**Babam1 – BRISC and BRCA1-A complex member 1, Rattus norvegicus**

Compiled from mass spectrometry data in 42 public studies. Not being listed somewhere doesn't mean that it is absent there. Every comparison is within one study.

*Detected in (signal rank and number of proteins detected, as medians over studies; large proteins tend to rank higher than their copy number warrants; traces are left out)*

  PC12 cells — rank 1200 of 3600 (3 studies, 1100 to 2200)
  lung — rank 1800 of 7600 (2 studies, 1700 to 1900)
  thymus — rank 1400 of 3800 (1 study)
  NR8383 cells — rank 1900 of 6000 (1 study)
  hippocampus — rank 2200 of 8000 (3 studies, 1700 to 3100)
  kidney — rank 2100 of 7300 (3 studies, 1500 to 2700)
  liver — rank 1900 of 4800 (2 studies, 1000 to 2700)
  submandibular gland — rank 1800 of 4700 (1 study)
  bone marrow mesenchymal stromal cells — rank 2400 of 7300 (1 study)
  prostate — rank 1800 of 3900 (1 study)
  skeletal muscle — rank 1700 of 3400 (1 study)
  testis — rank 2300 of 5600 (1 study)
  atrial cardiomyocytes — rank 2200 of 4400 (1 study)
  spinal cord — rank 2700 of 6200 (3 studies, 2500 to 3900)
  INS-1E cells — rank 3500 of 10000 (1 study)
  INS-1 832/13 cells — rank 2000 of 3200 (1 study)
  lateral septum — rank 2200 of 3800 (1 study)
  heart left ventricle — rank 2100 of 3400 (1 study)
  cardiomyocytes — rank 2600 of 4700 (2 studies)
  trigeminal ganglion — rank 2700 of 4800 (1 study)
  frontal cortex — rank 3100 of 5800 (2 studies, 2600 to 3500)
  left atrium — rank 3100 of 5600 (1 study)
  INS-1 cells — rank 2900 of 5000 (1 study)
  right ventricle — rank 3000 of 5300 (1 study)
  left ventricle — rank 3000 of 5400 (1 study)
  heart — rank 3100 of 5500 (4 studies, 2600 to 4100)
  right atrium — rank 3200 of 5700 (1 study)
  cerebellum molecular layer — rank 3100 of 5100 (1 study)
  cortical neurons — rank 3000 of 4700 (1 study)
  medial prefrontal cortex — rank 3000 of 4500 (1 study)
  cultured neuronal cells — rank 4000 of 6300 (1 study)
  neurointermediate lobe of pituitary — rank 4400 of 7300 (2 studies, 4300 to 4500)
  kidney tubules — rank 4000 of 5900 (1 study)
  glomerulus — rank 4100 of 6200 (1 study)

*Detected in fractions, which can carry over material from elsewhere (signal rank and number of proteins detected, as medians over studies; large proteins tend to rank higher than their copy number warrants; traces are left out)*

  INS-1E cells, cytoplasm — rank 1900 of 6800 (1 study)

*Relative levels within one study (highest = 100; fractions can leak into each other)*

  fractions of INS-1E cells: cytoplasm 100, whole 44, membranes 33, nucleus 26

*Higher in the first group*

  membrane-enriched fraction of rat L6 myoblast cell line differentiated into myotubes | 3 days of differentiation vs undifferentiated myoblasts | 1.4x (n=3)
  membrane-enriched fraction of rat L6 myoblast cell line differentiated into myotubes | 7-day myotubes vs undifferentiated myoblasts | 1.6x (n=3)

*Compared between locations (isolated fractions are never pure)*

  Rattus norvegicus INS-1E cells | cytoplasm vs total lysate | 1.8x higher (n=3)
  Rattus norvegicus INS-1E cells | membrane fraction vs total lysate | 1.6x lower (n=3)
  Rattus norvegicus INS-1E cells | nucleus vs total lysate | 1.8x lower (n=3)